**Ixodes ricinus A0A147BG64 Conserved secreted protein precursor**

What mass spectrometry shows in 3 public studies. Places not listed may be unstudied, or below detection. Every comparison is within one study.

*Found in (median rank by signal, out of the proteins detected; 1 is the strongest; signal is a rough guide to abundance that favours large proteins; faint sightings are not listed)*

- hemocytes [#6 of 220 (1 study)]
- eggs [#53 of 210 (1 study)]

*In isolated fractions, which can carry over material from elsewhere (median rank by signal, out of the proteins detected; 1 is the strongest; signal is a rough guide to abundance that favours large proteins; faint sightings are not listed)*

- hemolymph plasma, blood plasma [#12 of 310 (1 study)]

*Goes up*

- egg clutches of Ixodes ricinus females | arginine kinase RNAi knockdown vs GFP control RNAi | 5.2x (n=3)
- midgut of adult female Ixodes ricinus ticks | 3 days of feeding vs unfed | quantified only in 3 days fed (n=3)
- midgut of adult female Ixodes ricinus ticks | 4 days after detachment vs unfed | quantified only in 4 days after detach (n=3)
- midgut of adult female Ixodes ricinus ticks | 6 days after detachment vs unfed | quantified only in 6 days after detach (n=3)
- midgut of adult female Ixodes ricinus ticks | 11 days after detachment vs unfed | quantified only in 11 days after detach (n=3)